## Protein content of the juvenile rhesus macaque pituitary gland (1 to 241 of 7233)

Whole pituitary glands were taken from juvenile female rhesus macaques about 3 years old. The anterior pituitary secretes growth hormone, prolactin, gonadotropins and other hormones, while the posterior lobe holds nerve terminals from the hypothalamus.

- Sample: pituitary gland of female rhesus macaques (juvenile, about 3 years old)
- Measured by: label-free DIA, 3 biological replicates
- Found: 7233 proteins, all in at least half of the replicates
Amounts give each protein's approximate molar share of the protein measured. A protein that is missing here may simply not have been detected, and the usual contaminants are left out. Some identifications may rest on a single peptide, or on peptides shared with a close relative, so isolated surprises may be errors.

| Id | Name | Amount (%) | Found in |
| --- | --- | --- | --- |
| GH1 | Somatotropin | 15 | 3/3 |
| PRL | Prolactin | 4.7 | 3/3 |
| HBB | Hemoglobin subunit epsilon 1 | 3.8 | 3/3 |
| H2AFX | Histone H2A | 2.8 | 3/3 |
| G7N2X4 |  | 2.7 | 3/3 |
| EGK_15803 | Albumin | 2.3 | 3/3 |
| F7GBI0 |  | 2.3 | 3/3 |
| HBA | Hemoglobin subunit alpha | 2.2 | 3/3 |
| A0A1D5RBZ3 |  | 1.9 | 3/3 |
| A0A1D5R3S0 |  | 1.9 | 3/3 |
| A0A1D5R944 |  | 1.7 | 3/3 |
| A0A1D5Q7K7 |  | 1.3 | 3/3 |
| A0A1D5R6V4 |  | 1.1 | 3/3 |
| CSH-4 | Chorionic somatommamotropin hormone 4 | 0.99 | 3/3 |
| F7B0Z5 |  | 0.97 | 3/3 |
| F7AP85 |  | 0.74 | 3/3 |
| F7B0T9 |  | 0.72 | 3/3 |
| LOC700393 | Actin, cytoplasmic 1 | 0.67 | 3/3 |
| EEF1A1 | Elongation factor 1-alpha | 0.64 | 3/3 |
| A0A1D5QP80 |  | 0.58 | 3/3 |
| VIM | Vimentin | 0.58 | 3/3 |
| A0A1D5R071 |  | 0.56 | 3/3 |
| EGK_01542 | Heat shock 70 kDa protein 6 | 0.53 | 3/3 |
| GAPDH | Glyceraldehyde-3-phosphate dehydrogenase | 0.51 | 3/3 |
| A0A1D5Q9B4 |  | 0.5 | 3/3 |
| CHGA | Chromogranin-A | 0.49 | 3/3 |
| A0A1D5QYU3 |  | 0.49 | 3/3 |
| PDIA3 | Protein disulfide-isomerase | 0.45 | 3/3 |
| A0A1D5Q690 |  | 0.43 | 3/3 |
| F7EZT6 |  | 0.43 | 3/3 |
| RDX | Radixin | 0.41 | 3/3 |
| EGK_06583 | Hemoglobin epsilon chain | 0.4 | 3/3 |
| PEBP1 | Phosphatidylethanolamine-binding protein 1 | 0.39 | 3/3 |
| EGK_19750 | Prosaposin | 0.38 | 3/3 |
| I0FRC9 |  | 0.38 | 3/3 |
| CPE | Carboxypeptidase E | 0.36 | 3/3 |
| HSPA5 | Endoplasmic reticulum chaperone BIP | 0.32 | 3/3 |
| SOD1 | Superoxide dismutase [Cu-Zn] | 0.31 | 3/3 |
| SCG2 | Secretogranin-2 | 0.29 | 3/3 |
| PKM2 | Pyruvate kinase | 0.28 | 3/3 |
| F6RL33 | Ig-like domain-containing protein | 0.28 | 3/3 |
| HNRNPC | Heterogeneous nuclear ribonucleoproteins C1/C2 isoform b | 0.28 | 3/3 |
| FSHB | Follitropin subunit beta | 0.25 | 3/3 |
| HSP90AB1 | Heat shock protein 90 alpha family class B member 1 | 0.25 | 3/3 |
| KRT8 | Keratin, type II cytoskeletal 8 | 0.24 | 3/3 |
| ANXA5 | Annexin | 0.24 | 3/3 |
| H2BC26 | Histone H2B | 0.24 | 3/3 |
| GSTP1 | Glutathione S-transferase | 0.23 | 3/3 |
| TPI1 | Triosephosphate isomerase | 0.22 | 3/3 |
| ATP5F1A | ATP synthase subunit alpha | 0.22 | 3/3 |
| UCHL1 | Ubiquitin carboxyl-terminal hydrolase | 0.22 | 3/3 |
| EGK_13841 | Heterogeneous nuclear ribonucleoproteins A2/B1 | 0.21 | 3/3 |
| EGK_14696 | FHA domain-containing protein | 0.2 | 3/3 |
| SCG5 | Neuroendocrine protein 7B2 | 0.2 | 3/3 |
| RPS27A | Ubiquitin-ribosomal protein eS31 fusion protein | 0.2 | 3/3 |
| SLC25A43 | Solute carrier family 25 member 43 | 0.2 | 3/3 |
| F6SYJ3 |  | 0.19 | 3/3 |
| ATP5F1B | ATP synthase subunit beta | 0.19 | 3/3 |
| PRDX2 | Peroxiredoxin-2 | 0.19 | 3/3 |
| CHST6 | Sulfotransferase | 0.19 | 3/3 |
| A0A1D5QYW4 |  | 0.19 | 3/3 |
| SFN | 14-3-3 protein sigma | 0.18 | 3/3 |
| PPIB | Peptidyl-prolyl cis-trans isomerase | 0.18 | 3/3 |
| MDH1 | Malate dehydrogenase | 0.18 | 3/3 |
| VWA5B1 | von Willebrand factor A domain containing 5B1 | 0.18 | 2/3 |
| CST3 | Cystatin-C | 0.17 | 3/3 |
| HNRNPK | Heterogeneous nuclear ribonucleoprotein K | 0.17 | 3/3 |
| A0A1D5R9W4 |  | 0.17 | 3/3 |
| H1-4 | H1.4 linker histone, cluster member | 0.16 | 3/3 |
| EGK_18432 | Centrosomal protein 128 | 0.16 | 3/3 |
| PRDX5 | Peroxiredoxin-5 | 0.15 | 3/3 |
| ENO1 | phosphopyruvate hydratase | 0.15 | 3/3 |
| A0A1D5QQZ2 |  | 0.14 | 3/3 |
| A0A1D5RC92 |  | 0.14 | 3/3 |
| EGK_07808 | IF rod domain-containing protein | 0.14 | 3/3 |
| ANXA6 | Annexin | 0.14 | 3/3 |
| TRIMCyp | Peptidyl-prolyl cis-trans isomerase A | 0.14 | 3/3 |
| F1D885 | Anti-quaternary epitope monoclonal antibody heavy chain | 0.13 | 3/3 |
| GNB2 | G protein subunit beta 2 | 0.13 | 3/3 |
| TSHB | Thyrotropin subunit beta | 0.13 | 3/3 |
| PFN1 | Profilin | 0.13 | 3/3 |
| A0A1D5QRV5 |  | 0.13 | 3/3 |
| RAB6A | small monomeric GTPase | 0.12 | 3/3 |
| F7H4H9 |  | 0.12 | 3/3 |
| YWHAE | 14-3-3 protein epsilon | 0.12 | 3/3 |
| AOX1 | aldehyde oxidase | 0.12 | 3/3 |
| AHCY | Adenosylhomocysteinase | 0.12 | 3/3 |
| P4HB | Protein disulfide-isomerase | 0.12 | 3/3 |
| RAB33B | small monomeric GTPase | 0.12 | 3/3 |
| GSTM2 | Glutathione S-transferase | 0.12 | 3/3 |
| VAT1 | Synaptic vesicle membrane protein VAT-1 homolog | 0.11 | 3/3 |
| TRAP1 | Heat shock protein 75 kDa, mitochondrial | 0.11 | 3/3 |
| LDHB | L-lactate dehydrogenase | 0.11 | 3/3 |
| A0A1D5Q5I8 |  | 0.11 | 3/3 |
| KRT18 | Keratin 18 | 0.11 | 3/3 |
| A0A1D5QAJ7 |  | 0.1 | 3/3 |
| PGK1 | Phosphoglycerate kinase | 0.1 | 3/3 |
| HNRNPD | Heterogeneous nuclear ribonucleoprotein D0 | 0.1 | 3/3 |
| TKT | Transketolase | 0.1 | 3/3 |
| ALDH1A1 | aldehyde dehydrogenase (NAD(+)) | 0.099 | 3/3 |
| HSPD1 | 60 kDa heat shock protein, mitochondrial | 0.099 | 3/3 |
| SERPINA1 | Alpha-1-antitrypsin | 0.098 | 3/3 |
| F6Y4T3 |  | 0.096 | 3/3 |
| MDH2 | Malate dehydrogenase | 0.096 | 3/3 |
| TSC1 | Hamartin isoform 1 | 0.093 | 3/3 |
| ERP29 | Endoplasmic reticulum resident protein 29 | 0.093 | 3/3 |
| CACNA2D1 | Calcium voltage-gated channel auxiliary subunit alpha2delta 1 | 0.093 | 3/3 |
| PRDX6 | Peroxiredoxin-6 | 0.093 | 3/3 |
| EGK_19960 | Pyridine nucleotide-disulfide oxidoreductase domain-containing protein 2 | 0.093 | 3/3 |
| KIDINS220 | Kinase D interacting substrate 220 | 0.089 | 3/3 |
| EGK_12095 | Serotransferrin | 0.089 | 3/3 |
| RAN | GTP-binding nuclear protein Ran | 0.088 | 3/3 |
| TIMP1 | Metalloproteinase inhibitor 1 | 0.088 | 3/3 |
| Q9TS71 | CALRETICULIN=RUBELLA virus RNA binding protein | 0.088 | 3/3 |
| HNRNPH1 | Heteroous nuclear ribonucleoprotein H1 | 0.087 | 3/3 |
| APOA1 | Apolipoprotein A-I | 0.086 | 3/3 |
| ATP1A2 | Sodium/potassium-transporting ATPase subunit alpha | 0.085 | 3/3 |
| EEF2 | Elongation factor 2 | 0.084 | 3/3 |
| NME2 | Nucleoside diphosphate kinase | 0.083 | 3/3 |
| CCN3 | CCN family member 3 | 0.083 | 3/3 |
| A0A1D5QW32 |  | 0.083 | 3/3 |
| PTMS | Parathymosin | 0.082 | 3/3 |
| ARF1 | ADP-ribosylation factor | 0.081 | 3/3 |
| COXII | Cytochrome c oxidase subunit 2 | 0.081 | 3/3 |
| PCBP2 | Poly(rC) binding protein 2 | 0.08 | 3/3 |
| EIF4A2 | RNA helicase | 0.08 | 3/3 |
| HBQ1 | Hemoglobin subunit theta 1 | 0.079 | 3/3 |
| GHB1 | Growth hormone B1 | 0.078 | 3/3 |
| HTRA1 | Serine protease HTRA1 | 0.078 | 3/3 |
| EGK_02860 | Ig-like domain-containing protein | 0.077 | 3/3 |
| VDAC2 | Non-selective voltage-gated ion channel VDAC2 | 0.076 | 3/3 |
| S100A6 | Protein S100 | 0.075 | 3/3 |
| NCL | Nucleolin | 0.075 | 3/3 |
| TALDO1 | Transaldolase | 0.073 | 3/3 |
| PGAM1 | Phosphoglycerate mutase | 0.073 | 3/3 |
| AKR1B10 | Aldo-keto reductase family 1 member B10 | 0.073 | 3/3 |
| IGSF1 | Immunoglobulin superfamily member 1 | 0.072 | 3/3 |
| IFITM10 | Cathepsin D | 0.072 | 3/3 |
| RAB3D | Ras-related protein Rab-3 | 0.071 | 3/3 |
| HSPA1B | Heat shock 70 kDa protein 1A/1B | 0.069 | 3/3 |
| F6PV18 |  | 0.069 | 3/3 |
| GSTM1 | Glutathione S-transferase | 0.069 | 3/3 |
| AKR1B1 | aldose reductase | 0.067 | 3/3 |
| KATNAL2 | Katanin p60 ATPase-containing subunit A-like 2 | 0.066 | 3/3 |
| UBA1 | Ubiquitin-like modifier-activating enzyme 1 | 0.064 | 3/3 |
| A0A1D5QVT4 |  | 0.064 | 3/3 |
| TPM3 | Tropomyosin alpha-3 chain isoform 4 | 0.064 | 3/3 |
| A0A1D5Q1H1 |  | 0.063 | 3/3 |
| AKR1E2 | 1,5-anhydro-D-fructose reductase | 0.063 | 3/3 |
| CALM3 | EF-hand calcium-binding domain-containing protein 11 | 0.062 | 3/3 |
| GOT2 | Aspartate aminotransferase | 0.062 | 3/3 |
| EGK_03076 | Xaa-Pro aminopeptidase 3 | 0.062 | 3/3 |
| PTGES3 | Prostaglandin E synthase 3 | 0.061 | 3/3 |
| EGK_07584 | Transitional endoplasmic reticulum ATPase | 0.061 | 3/3 |
| LOC106996346 | Small ribosomal subunit protein uS2 | 0.061 | 3/3 |
| CCT3 | T-complex protein 1 subunit gamma | 0.061 | 3/3 |
| HSPCA | Heat shock 90kDa protein 1, alpha | 0.06 | 3/3 |
| ATP1A1 | Sodium/potassium-transporting ATPase subunit alpha | 0.06 | 3/3 |
| CLGN | Calmegin | 0.059 | 3/3 |
| GNA13 | G protein subunit alpha 13 | 0.059 | 3/3 |
| RPS3 | Small ribosomal subunit protein uS3 | 0.059 | 3/3 |
| EGK_00179 | V-SNARE coiled-coil homology domain-containing protein | 0.058 | 3/3 |
| EGK_14307 | Protein disulfide-isomerase | 0.058 | 3/3 |
| ESD | S-formylglutathione hydrolase | 0.057 | 3/3 |
| HNRNPU | Heterogeneous nuclear ribonucleoprotein U | 0.057 | 3/3 |
| F6QQP0 | Ig-like domain-containing protein | 0.056 | 3/3 |
| SLC23A3 | Solute carrier family 23 member 3 | 0.056 | 3/3 |
| SFPQ | Splicing factor proline and glutamine rich | 0.056 | 3/3 |
| EGK_17229 | Calnexin | 0.055 | 3/3 |
| F6QAX2 | Tubulin beta chain | 0.054 | 3/3 |
| HNRNPL | Heteroous nuclear ribonucleoprotein L | 0.054 | 3/3 |
| UBE2N | E2 ubiquitin-conjugating enzyme | 0.053 | 3/3 |
| ETFB | Electron transfer flavoprotein subunit beta | 0.053 | 3/3 |
| EGK_19911 | Retinol-binding protein 4 | 0.053 | 3/3 |
| RPL12 | Large ribosomal subunit protein uL11 | 0.053 | 3/3 |
| CRMP1 | Dihydropyrimidinase-related protein 1 | 0.053 | 3/3 |
| TUBB2B | Tubulin beta chain | 0.052 | 3/3 |
| A0A1D5QRL3 |  | 0.052 | 3/3 |
| F7HS59 | Uncharacterized protein | 0.052 | 3/3 |
| MAL2 | Mal, T cell differentiation protein 2 | 0.052 | 3/3 |
| MYL6 | Myosin light polypeptide 6 | 0.051 | 3/3 |
| RPN1 | Dolichyl-diphosphooligosaccharide--protein glycosyltransferase subunit 1 | 0.051 | 3/3 |
| A0A1D5QZJ3 |  | 0.051 | 3/3 |
| A0A1D5R3A7 |  | 0.051 | 3/3 |
| SLC25A4 | ADP/ATP translocase | 0.05 | 3/3 |
| A0A1D5Q7F7 |  | 0.05 | 3/3 |
| CYCS | Cytochrome c | 0.05 | 3/3 |
| GDI2 | Rab GDP dissociation inhibitor | 0.05 | 3/3 |
| SRSF1 | Serine/arginine-rich splicing factor 1 | 0.05 | 3/3 |
| TMEM198 | Transmembrane protein 198 | 0.05 | 3/3 |
| DONSON | ATP synthase peripheral stalk subunit OSCP, mitochondrial | 0.05 | 3/3 |
| A0A1D5Q490 |  | 0.049 | 3/3 |
| CLTC | Clathrin heavy chain | 0.049 | 3/3 |
| EGK_20684 | Histone H3 | 0.049 | 3/3 |
| H2AZ1 | Histone H2A | 0.049 | 3/3 |
| A0A1D5QZP3 |  | 0.049 | 3/3 |
| CDO1 | Cysteine dioxygenase | 0.049 | 3/3 |
| HYOU1 | Hypoxia up-regulated protein 1 | 0.048 | 3/3 |
| NONO | Non-POU domain-containing octamer-binding protein | 0.048 | 3/3 |
| HNRNPA1 | Heterogeneous nuclear ribonucleoprotein A1 isoform b | 0.048 | 3/3 |
| SRI | Sorcin | 0.048 | 3/3 |
| CFL1 | Cofilin 1 | 0.048 | 3/3 |
| EGK_14448 | Peptidyl-prolyl cis-trans isomerase | 0.047 | 3/3 |
| PCBP1 | Poly(rC)-binding protein 1 | 0.047 | 3/3 |
| A0A1D5QNL2 |  | 0.047 | 3/3 |
| SLC25A3 | Solute carrier family 25 member 3 | 0.046 | 3/3 |
| RAB2A | small monomeric GTPase | 0.046 | 3/3 |
| A0A1D5RED3 |  | 0.046 | 3/3 |
| F7H3X5 |  | 0.046 | 3/3 |
| ALDH1A2 | Aldehyde dehydrogenase 1 family member A2 | 0.046 | 3/3 |
| HSPA9 | Stress-70 protein, mitochondrial | 0.045 | 3/3 |
| COL4A2 | Collagen type IV alpha 2 chain | 0.045 | 3/3 |
| NUCB1 | Nucleobindin-1 | 0.045 | 3/3 |
| SND1 | Staphylococcal nuclease domain-containing protein | 0.045 | 3/3 |
| ATP6V0D1 | V-type proton ATPase subunit | 0.045 | 3/3 |
| PRDX1 | Peroxiredoxin-1 | 0.045 | 3/3 |
| A0A1D5Q2R6 | Purine rich element binding protein A | 0.045 | 3/3 |
| A0A1D5QBY1 |  | 0.044 | 3/3 |
| RPLP2 | Large ribosomal subunit protein P2 | 0.044 | 3/3 |
| F7HTW4 |  | 0.044 | 3/3 |
| RAB35 | Ras-related protein Rab-35 | 0.044 | 3/3 |
| ENO2 | phosphopyruvate hydratase | 0.044 | 3/3 |
| F6QN95 |  | 0.044 | 3/3 |
| H9Z620 |  | 0.044 | 3/3 |
| COL1A2 | Collagen alpha-2(I) chain | 0.043 | 3/3 |
| HNRNPDL | Heterogeneous nuclear ribonucleoprotein D-like | 0.043 | 3/3 |
| RAB27A | small monomeric GTPase | 0.043 | 3/3 |
| DHX9 | ATP-dependent RNA helicase A | 0.042 | 3/3 |
| YWHAG | 14-3-3 protein gamma | 0.042 | 3/3 |
| GPI | Glucose-6-phosphate isomerase | 0.042 | 3/3 |
| ATP1B1 | Sodium/potassium-transporting ATPase subunit beta | 0.042 | 3/3 |
| A0A1D5QT60 |  | 0.042 | 3/3 |
| F7FGC5 |  | 0.042 | 3/3 |
| ILF2 | Interleukin enhancer-binding factor 2 | 0.042 | 3/3 |
| A0A1D5QWZ3 |  | 0.041 | 3/3 |
| LHB | Luteinizing hormone beta subunit | 0.041 | 3/3 |
| EGK_14701 | RNA helicase | 0.041 | 3/3 |
| A0A1D5QPJ7 |  | 0.041 | 3/3 |
| CALR | Calreticulin | 0.041 | 3/3 |
| MACROH2A1 | MacroH2A.1 histone | 0.041 | 3/3 |
| C14H11orf91 | CD59 glycoprotein | 0.04 | 3/3 |

Growth hormone is by far the most abundant protein, followed by prolactin, with a growth hormone-related chorionic somatomammotropin family member, FSH beta and secretory granule proteins such as chromogranin A, secretogranin-2 and carboxypeptidase E also high. Hemoglobin and albumin come from blood in this highly vascular gland.